Metabolites identified in pooled tissues of wax begonia (Begonia cucullata) by LC-MS/MS

Begonia cucullata, the wax begonia, is a widely grown ornamental herb. Several of its tissues were sampled and pooled, and extracts were analysed by liquid chromatography with tandem mass spectrometry. Compounds were named by matching fragment spectra against reference libraries, with redundant spectra removed, so the list covers only what could be matched.

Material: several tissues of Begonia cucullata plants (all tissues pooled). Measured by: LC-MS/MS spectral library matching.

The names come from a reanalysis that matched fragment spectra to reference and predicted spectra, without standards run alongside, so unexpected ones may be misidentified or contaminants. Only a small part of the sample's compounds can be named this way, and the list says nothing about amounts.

2-Isopropylmalic acid; 4-Oxododecanedioic acid; 5'-Methylthioadenosine; Afzelechin; Chicoric acid; Choline; Citramalic acid; Citric acid; Dehydroascorbic acid; Dihydroactinidiolide; Dihydrokaempferol; FMN; Glutamic acid; Histidine; Jasmonic acid; Loliolide; Malic acid; Mucic acid; N-Acetylphenylalanine; N-Acetyltryptophan; N-Formylkynurenine; N6-Succinyladenosine; N6-Threonylcarbamoyladenosine; Nicotinamide riboside; Pantothenic acid; Phenylalanine.
Phosphocholine; Pyridoxal; Pyridoxal 5'-phosphate; Riboflavin; S-Methylmethionine; Sinapic acid; Spermidine; Syringic acid; Tryptophan; UDP; Vicenin 2.

The matches span primary metabolism and specialised plant chemistry. Primary metabolism is represented by organic acids such as citric, malic, citramalic and 2-isopropylmalic acid, and by B-vitamin cofactors including riboflavin, FMN, pyridoxal, pyridoxal 5'-phosphate and pantothenic acid. Plant-specific compounds include S-methylmethionine, jasmonic acid, the carotenoid breakdown products loliolide and dihydroactinidiolide, and phenylpropanoids and flavonoids such as chicoric, sinapic and syringic acids, afzelechin, dihydrokaempferol and the flavone C-glycoside vicenin 2. Each name rests on a library spectral match alone.